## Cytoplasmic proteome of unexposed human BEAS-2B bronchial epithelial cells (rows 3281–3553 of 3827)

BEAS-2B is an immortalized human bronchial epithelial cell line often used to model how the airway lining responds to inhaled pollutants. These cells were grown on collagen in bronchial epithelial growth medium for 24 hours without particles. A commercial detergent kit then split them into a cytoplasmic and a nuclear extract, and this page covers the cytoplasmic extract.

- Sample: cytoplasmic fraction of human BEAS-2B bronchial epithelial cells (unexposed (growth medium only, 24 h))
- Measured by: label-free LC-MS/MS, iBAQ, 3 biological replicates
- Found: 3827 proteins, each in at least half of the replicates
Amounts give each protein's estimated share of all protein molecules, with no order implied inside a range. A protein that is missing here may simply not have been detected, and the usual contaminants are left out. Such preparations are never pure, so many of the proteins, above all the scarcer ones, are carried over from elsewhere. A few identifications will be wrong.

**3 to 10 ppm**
symbol	accession	protein
AACS	Q86V21	Acetoacetyl-CoA synthetase
AASS	Q9UDR5	Alpha-aminoadipic semialdehyde synthase, mitochondrial
ABCB7	O75027	Iron-sulfur clusters transporter ABCB7, mitochondrial
ABCC4	O15439	ATP-binding cassette sub-family C member 4
ABHD11	Q8NFV4	sn-1-specific diacylglycerol lipase ABHD11
ACSF2	Q96CM8	Medium-chain acyl-CoA ligase ACSF2, mitochondrial
ACY1	Q03154	Aminoacylase-1
ADCY2/ADCY4	Q08462	Adenylate cyclase type 2
ADGRL2	O95490	Adhesion G protein-coupled receptor L2
AFAP1	Q8N556	Actin filament-associated protein 1
AFDN	P55196	Afadin
AGO2	Q9UKV8	Protein argonaute-2
AKAP13	Q12802	A-kinase anchor protein 13
AKAP8	O43823	A-kinase anchor protein 8
ALDH3B1	P43353	Aldehyde dehydrogenase family 3 member B1
ANKLE2	Q86XL3	Ankyrin repeat and LEM domain-containing protein 2
ANKRD17	O75179	Ankyrin repeat domain-containing protein 17
AP1G2	O75843	AP-1 complex subunit gamma-like 2
APBB2	Q92870	Amyloid beta precursor protein binding family B member 2
ARFGEF1	Q9Y6D6	Brefeldin A-inhibited guanine nucleotide-exchange protein 1
ARFGEF2	Q9Y6D5	Brefeldin A-inhibited guanine nucleotide-exchange protein 2
ARHGAP12	Q8IWW6	Rho GTPase-activating protein 12
ARHGAP26	Q9UNA1	Rho GTPase-activating protein 26
ARHGAP35	Q9NRY4	Rho GTPase-activating protein 35
ARHGEF28	Q8N1W1	Rho guanine nucleotide exchange factor 28
ARHGEF7	Q14155	Rho guanine nucleotide exchange factor 7
ARIH1	Q9Y4X5	E3 ubiquitin-protein ligase ARIH1
ASAP2	O43150	Arf-GAP with SH3 domain, ANK repeat and PH domain-containing protein 2
ASCC3	Q8N3C0	Activating signal cointegrator 1 complex subunit 3
AURKA	O14965	Aurora kinase A
B3GAT3	O94766	Galactosylgalactosylxylosylprotein 3-beta-glucuronosyltransferase 3
BCAR1	P56945	Breast cancer anti-estrogen resistance protein 1
BCAR3	O75815	Breast cancer anti-estrogen resistance protein 3
BLM	P54132	RecQ-like DNA helicase BLM
BRAT1	Q6PJG6	Integrator complex assembly factor BRAT1
BRIX1	Q8TDN6	Ribosome biogenesis protein BRX1 homolog
C5orf22	Q49AR2	UPF0489 protein C5orf22
C7orf25	Q9BPX7	UPF0415 protein C7orf25
CACUL1	Q86Y37	CDK2-associated and cullin domain-containing protein 1
CAMK2G	Q13555	Calcium/calmodulin-dependent protein kinase type II subunit gamma
CASP2	P42575	Caspase-2
CASP4	P49662	Caspase-4
CCDC88A	Q3V6T2	Girdin
CCNA2	P20248	Cyclin-A2
CDC42BPA	Q5VT25	Serine/threonine-protein kinase MRCK alpha
CDC42BPB	Q9Y5S2	Serine/threonine-protein kinase MRCK beta
CDK5RAP1	Q96SZ6	Mitochondrial tRNA methylthiotransferase CDK5RAP1
CFAP36	Q96G28	Cilia- and flagella-associated protein 36
CHTF18	Q8WVB6	Chromosome transmission fidelity protein 18 homolog
CIT	O14578	Citron Rho-interacting kinase
CLASP2	O75122	CLIP-associating protein 2
CNOT11	Q9UKZ1	CCR4-NOT transcription complex subunit 11
COG1	Q8WTW3	Conserved oligomeric Golgi complex subunit 1
COG2	Q14746	Conserved oligomeric Golgi complex subunit 2
CPSF3	Q9UKF6	Cleavage and polyadenylation specificity factor subunit 3
CRAT	P43155	Carnitine O-acetyltransferase
CROT	Q9UKG9	Peroxisomal carnitine O-octanoyltransferase
CTNNAL1	Q9UBT7	Alpha-catulin
CYFIP2	Q96F07	Cytoplasmic FMR1-interacting protein 2
CYTH1	Q15438	Cytohesin-1
DCAKD	Q8WVC6	Dephospho-CoA kinase domain-containing protein
DDX23	Q9BUQ8	Probable ATP-dependent RNA helicase DDX23
DDX27	Q96GQ7	Probable ATP-dependent RNA helicase DDX27
DDX28	Q9NUL7	Probable ATP-dependent RNA helicase DDX28
DDX41	Q9UJV9	Probable ATP-dependent RNA helicase DDX41
DLGAP4	Q9Y2H0	Disks large-associated protein 4
DNAJC17	Q9NVM6	DnaJ homolog subfamily C member 17
DPYD	Q12882	Dihydropyrimidine dehydrogenase [NADP(+)]
DSG2	Q14126	Desmoglein-2
DTX3L	Q8TDB6	E3 ubiquitin-protein ligase DTX3L
DVL2	O14641	Segment polarity protein dishevelled homolog DVL-2
ECSIT	Q9BQ95	Evolutionarily conserved signaling intermediate in Toll pathway, mitochondrial
EGLN1	Q9GZT9	Egl nine homolog 1
EHBP1	Q8NDI1	EH domain-binding protein 1
EHHADH	Q08426	Peroxisomal bifunctional enzyme
EI24	O14681	Etoposide-induced protein 2.4 homolog
ELOA	Q14241	Elongin-A
ELP4	Q96EB1	Elongator complex protein 4
EML3	Q32P44	Echinoderm microtubule-associated protein-like 3
EPHB4	P54760	Ephrin type-B receptor 4
ERCC2	P18074	General transcription and DNA repair factor IIH helicase subunit XPD
ETNK1	Q9HBU6	Ethanolamine kinase 1
EXOSC7	Q15024	Exosome complex component RRP42
EYA3	Q99504	Protein phosphatase EYA3
FAM83H	Q6ZRV2	Protein FAM83H
FBLN1	P23142	Fibulin-1
FBXW11	Q9UKB1	F-box/WD repeat-containing protein 11
FHIP2A	Q5W0V3	FHF complex subunit HOOK interacting protein 2A
FIBP	O43427	Acidic fibroblast growth factor intracellular-binding protein
FMNL1	O95466	Formin-like protein 1
FOXO1	Q12778	Forkhead box protein O1
FPGS	Q05932	Folylpolyglutamate synthase, mitochondrial
FRYL	O94915	Protein furry homolog-like
FYCO1	Q9BQS8	FYVE and coiled-coil domain-containing protein 1
GALNT10	Q86SR1	Polypeptide N-acetylgalactosaminyltransferase 10
GALNT7	Q86SF2	N-acetylgalactosaminyltransferase 7
GCC2	Q8IWJ2	GRIP and coiled-coil domain-containing protein 2
GDAP1	Q8TB36	Ganglioside-induced differentiation-associated protein 1
GGA2	Q9UJY4	ADP-ribosylation factor-binding protein GGA2
GGA3	Q9NZ52	ADP-ribosylation factor-binding protein GGA3
GOLGA3	Q08378	Golgin subfamily A member 3
GOLGA5	Q8TBA6	Golgin subfamily A member 5
GUF1	Q8N442	Translation factor GUF1, mitochondrial
HAUS2	Q9NVX0	HAUS augmin-like complex subunit 2
HAUS5	O94927	HAUS augmin-like complex subunit 5
HAUS6	Q7Z4H7	HAUS augmin-like complex subunit 6
HAUS8	Q9BT25	HAUS augmin-like complex subunit 8
HPSE	Q9Y251	Heparanase
HTT	P42858	Huntingtin
IFI35	P80217	Interferon-induced 35 kDa protein
IFIT3	O14879	Interferon-induced protein with tetratricopeptide repeats 3
IFT74	Q96LB3	Intraflagellar transport protein 74 homolog
INPP5K	Q9BT40	Inositol polyphosphate 5-phosphatase K
IRF2BP1	Q8IU81	Interferon regulatory factor 2-binding protein 1
IRF2BP2	Q7Z5L9	Interferon regulatory factor 2-binding protein 2
ITGA1	P56199	Integrin alpha-1
IWS1	Q96ST2	Protein IWS1 homolog
JAK1	P23458	Tyrosine-protein kinase JAK1
KIF1C	O43896	Kinesin-like protein KIF1C
KIF2C	Q99661	Kinesin-like protein KIF2C
KIFAP3	Q92845	Kinesin-associated protein 3
KIRREL1	Q96J84	Kin of IRRE-like protein 1
KLC4	Q9NSK0	Kinesin light chain 4
KTI12	Q96EK9	Protein KTI12 homolog
LAMA5	O15230	Laminin subunit alpha-5
LIMD1	Q9UGP4	LIM domain-containing protein 1
LLGL1	Q15334	Lethal(2) giant larvae protein homolog 1
LRP1	Q07954	Prolow-density lipoprotein receptor-related protein 1
MACF1	Q9UPN3	Microtubule-actin cross-linking factor 1, isoforms 1/2/3/4/5
MAD1L1	Q9Y6D9	Mitotic spindle assembly checkpoint protein MAD1
MALT1	Q9UDY8	Mucosa-associated lymphoid tissue lymphoma translocation protein 1
MAN1B1	Q9UKM7	Endoplasmic reticulum mannosyl-oligosaccharide 1,2-alpha-mannosidase
MAP3K7	O43318	Mitogen-activated protein kinase kinase kinase 7
MARK2	Q7KZI7	Serine/threonine-protein kinase MARK2
MASTL	Q96GX5	Serine/threonine-protein kinase greatwall
MED4	Q9NPJ6	Mediator of RNA polymerase II transcription subunit 4
MEPCE	Q7L2J0	7SK snRNA methylphosphate capping enzyme
MFN2	O95140	Mitofusin-2
MIER1	Q8N108	Mesoderm induction early response protein 1
MKLN1	Q9UL63	Muskelin
MON2	Q7Z3U7	Protein MON2 homolog
MTPAP	Q9NVV4	Poly(A) RNA polymerase, mitochondrial
MYO18A	Q92614	Unconventional myosin-XVIIIa
NAGLU	P54802	Alpha-N-acetylglucosaminidase
NARS2	Q96I59	Asparaginyl-tRNA synthetase
NAT1	P18440	Arylamine N-acetyltransferase 1
NAT10	Q9H0A0	RNA cytidine acetyltransferase
NDE1/NDEL1	Q9NXR1	Nuclear distribution protein nudE homolog 1
NFKB1	P19838	Nuclear factor NF-kappa-B p105 subunit
NHSL3	Q9P206	NHS-like protein 3
NMD3	Q96D46	60S ribosomal export protein NMD3
NMI	Q13287	N-myc-interactor
NOA1	Q8NC60	Nitric oxide-associated protein 1
NOTCH2	Q04721	Neurogenic locus notch homolog protein 2
NUF2	Q9BZD4	Kinetochore protein Nuf2
NUMB	P49757	Protein numb homolog
NUP214	P35658	Nuclear pore complex protein Nup214
ODR4	Q5SWX8	Protein odr-4 homolog
ORC2	Q13416	Origin recognition complex subunit 2
P3H4	Q92791	Endoplasmic reticulum protein SC65
PADI2	Q9Y2J8	Protein-arginine deiminase type-2
PARG	Q86W56	Poly(ADP-ribose) glycohydrolase
PARP4	Q9UKK3	Protein mono-ADP-ribosyltransferase PARP4
PCIF1	Q9H4Z3	mRNA (2'-O-methyladenosine-N(6)-)-methyltransferase
PDPR	Q8NCN5	Pyruvate dehydrogenase phosphatase regulatory subunit, mitochondrial
PHKB	Q93100	Phosphorylase b kinase regulatory subunit beta
PHLDB2	Q86SQ0	Pleckstrin homology-like domain family B member 2
PIK3C2A	O00443	Phosphatidylinositol 4-phosphate 3-kinase C2 domain-containing subunit alpha
PIK3R1	P27986	Phosphatidylinositol 3-kinase regulatory subunit alpha
PIK3R4	Q99570	Phosphoinositide 3-kinase regulatory subunit 4
PINX1	Q96BK5	PIN2/TERF1-interacting telomerase inhibitor 1
PJA2	O43164	E3 ubiquitin-protein ligase Praja-2
PLBD2	Q8NHP8	Putative phospholipase B-like 2
PLCD1	P51178	1-phosphatidylinositol 4,5-bisphosphate phosphodiesterase delta-1
PLXNA2	O75051	Plexin-A2
PM20D2	Q8IYS1	Xaa-Arg dipeptidase
PNN	Q9H307	Pinin
POFUT2	Q9Y2G5	GDP-fucose protein O-fucosyltransferase 2
POGLUT1	Q8NBL1	Protein O-glucosyltransferase 1
POLRMT	O00411	DNA-directed RNA polymerase, mitochondrial
PPOX	P50336	Protoporphyrinogen oxidase
PPP2R5C	Q13362	Serine/threonine-protein phosphatase 2A 56 kDa regulatory subunit gamma isoform
PPP3CB	P16298	Serine/threonine-protein phosphatase 2B catalytic subunit beta isoform
PPP4R3B	Q5MIZ7	Serine/threonine-protein phosphatase 4 regulatory subunit 3B
PPP6R1	Q9UPN7	Serine/threonine-protein phosphatase 6 regulatory subunit 1
PRPF39	Q86UA1	Pre-mRNA-processing factor 39
PRUNE1	Q86TP1	Exopolyphosphatase PRUNE1
PTPRA	P18433	Receptor-type tyrosine-protein phosphatase alpha
PUM2	Q8TB72	Pumilio homolog 2
RAB11FIP1	Q6WKZ4	Rab11 family-interacting protein 1
RAB27A	P51159	Ras-related protein Rab-27A
RAD1	O60671	Cell cycle checkpoint protein RAD1
RB1	P06400	Retinoblastoma-associated protein
RBM27	Q9P2N5	RNA-binding protein 27
RBM42	Q9BTD8	RNA-binding protein 42
RBMX	P38159	RNA-binding motif protein, X chromosome
RIPOR1	Q6ZS17	Rho family-interacting cell polarization regulator 1
RMND5A	Q9H871	E3 ubiquitin-protein transferase RMND5A
RNF25	Q96BH1	E3 ubiquitin-protein ligase RNF25
RRP36	Q96EU6	Ribosomal RNA processing protein 36 homolog
SCFD2	Q8WU76	Sec1 family domain-containing protein 2
SEPTIN8	Q92599	Septin-8
SHPRH	Q149N8	E3 ubiquitin-protein ligase SHPRH
SIRPA/SIRPB1	P78324	Tyrosine-protein phosphatase non-receptor type substrate 1
SIRT5	Q9NXA8	NAD-dependent protein deacylase sirtuin-5, mitochondrial
SLC25A51/SLC25A52	Q9H1U9	Mitochondrial nicotinamide adenine dinucleotide transporter SLC25A51
SLC30A5	Q8TAD4	Proton-coupled zinc antiporter SLC30A5
SLC4A1AP	Q9BWU0	Kanadaptin
SLC7A2	P52569	Cationic amino acid transporter 2
SLC9A1	P19634	Sodium/hydrogen exchanger 1
SLMAP	Q14BN4	Sarcolemmal membrane-associated protein
SMAD4	Q13485	Mothers against decapentaplegic homolog 4
SMG8	Q8ND04	Nonsense-mediated mRNA decay factor SMG8
SNX24	Q9Y343	Sorting nexin-24
SORBS3	O60504	Vinexin
SOWAHC	Q53LP3	Ankyrin repeat domain-containing protein SOWAHC
SPAG5	Q96R06	Sperm-associated antigen 5
SPTLC3	Q9NUV7	Serine palmitoyltransferase 3
STAT2	P52630	Signal transducer and activator of transcription 2
STAT5B/STAT5A	P51692	Signal transducer and activator of transcription 5B
STK10	O94804	Serine/threonine-protein kinase 10
STX18	Q9P2W9	Syntaxin-18
SUPV3L1	Q8IYB8	ATP-dependent RNA helicase SUPV3L1, mitochondrial
TAB2	Q9NYJ8	TGF-beta-activated kinase 1 and MAP3K7-binding protein 2
TACC3	Q9Y6A5	Transforming acidic coiled-coil-containing protein 3
TBC1D10B	Q4KMP7	TBC1 domain family member 10B
TBC1D13	Q9NVG8	TBC1 domain family member 13
TBC1D2B	Q9UPU7	TBC1 domain family member 2B
TBC1D9B	Q66K14	TBC1 domain family member 9B
TBCC	Q15814	Tubulin-specific chaperone C
TCOF1	Q13428	Treacle protein
TDP2	O95551	Tyrosyl-DNA phosphodiesterase 2
TIA1	P31483	Cytotoxic granule associated RNA binding protein TIA1
TMEM59	Q9BXS4	Transmembrane protein 59
TNIP1	Q15025	TNFAIP3-interacting protein 1
TOR4A	Q9NXH8	Torsin-4A
TPM1	P09493	Tropomyosin alpha-1 chain
TRAPPC6B	Q86SZ2	Trafficking protein particle complex subunit 6B
TRAPPC8	Q9Y2L5	Trafficking protein particle complex subunit 8
TRIM33	Q9UPN9	E3 ubiquitin-protein ligase TRIM33
TRIP12	Q14669	E3 ubiquitin-protein ligase TRIP12
TRMT1L	Q7Z2T5	tRNA (guanine(27)-N(2))-dimethyltransferase
TRUB1	Q8WWH5	Pseudouridylate synthase TRUB1
TSEN34	Q9BSV6	tRNA-splicing endonuclease subunit Sen34
TSPAN14	Q8NG11	Tetraspanin-14
TTI2	Q6NXR4	TELO2-interacting protein 2
TUBGCP4	Q9UGJ1	Gamma-tubulin complex component 4
TUT7	Q5VYS8	Terminal uridylyltransferase 7
U2SURP	O15042	U2 snRNP-associated SURP motif-containing protein
UBAP1	Q9NZ09	Ubiquitin-associated protein 1
UBE4A	Q14139	Ubiquitin conjugation factor E4 A
UBR5	O95071	E3 ubiquitin-protein ligase UBR5
UPF2	Q9HAU5	Regulator of nonsense transcripts 2
USP11	P51784	Ubiquitin carboxyl-terminal hydrolase 11
USP13	Q92995	Ubiquitin carboxyl-terminal hydrolase 13
USP25	Q9UHP3	Ubiquitin carboxyl-terminal hydrolase 25
VAC14	Q08AM6	Protein VAC14 homolog
VEZT	Q9HBM0	Vezatin
VPS52	Q8N1B4	Vacuolar protein sorting-associated protein 52 homolog
WDR44	Q5JSH3	WD repeat-containing protein 44
WFS1	O76024	Wolframin
WRNIP1	Q96S55	ATPase WRNIP1
WWP2	O00308	NEDD4-like E3 ubiquitin-protein ligase WWP2
XIAP	P98170	E3 ubiquitin-protein ligase XIAP
XPNPEP3	Q9NQH7	Xaa-Pro aminopeptidase 3
XPO4	Q9C0E2	Exportin-4
XPO6	Q96QU8	Exportin-6
XRCC1	P18887	DNA repair protein XRCC1
ZC3H7B	Q9UGR2	Zinc finger CCCH domain-containing protein 7B
ZGPAT	Q8N5A5	Zinc finger CCCH-type with G patch domain-containing protein
ZNF511	Q8NB15	Zinc finger protein 511

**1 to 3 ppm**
symbol	accession	name
GIT2	Q14161	ARF GTPase-activating protein GIT2
OTUD4	Q01804	OTU domain-containing protein 4